Destrin (DSTN), Gallus gallus [P18359]

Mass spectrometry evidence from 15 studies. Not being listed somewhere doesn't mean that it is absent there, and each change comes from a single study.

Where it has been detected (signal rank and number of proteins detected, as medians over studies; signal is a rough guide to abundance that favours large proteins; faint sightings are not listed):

• midbrain | rank 21 of 5800 (1 study)
• brain | rank 34 of 6300 (1 study)
• chondrogenic micromass culture | rank 66 of 5900 (1 study)
• DF-1 cells (Gallus gallus with Infectious bursal disease virus) | rank 50 of 2900 (1 study)
• bursa of Fabricius (Gallus gallus with Reticuloendotheliosis virus) | rank 94 of 5600 (1 study)
• DT40 cells | rank 110 of 5100 (2 studies, 95 to 120)
• liver | rank 110 of 5300 (1 study)
• DF-1 cells | rank 92 of 2800 (1 study)
• egg tooth | rank 82 of 1400 (1 study)
• upper beak epithelium | rank 85 of 1500 (1 study)
• embryonic fibroblasts | rank 180 of 2300 (1 study)
• blood plasma | rank 290 of 660 (1 study)
• breast muscle | rank 390 of 840 (2 studies, 270 to 500)

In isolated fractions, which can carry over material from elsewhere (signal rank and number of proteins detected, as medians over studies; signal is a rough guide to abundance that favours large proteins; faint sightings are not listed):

• DT40 cells, chromatin | rank 170 of 4200 (1 study)
• pectoralis major muscle, sarcoplasmic reticulum | rank 430 of 1700 (1 study)

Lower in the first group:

• day 15 vs day 1 of chondrogenic culture [chondrogenic micromass cultures from chicken embryonic limb bud chondroprogenitor cells]: 2x (n=3)
• day 6 vs day 1 of chondrogenic culture [chondrogenic micromass cultures from chicken embryonic limb bud chondroprogenitor cells]: 2.4x (n=3)

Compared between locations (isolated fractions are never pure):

• migrasomes (trypsin) vs cell body [Gallus gallus embryo cells]: 1.3x lower (n=2)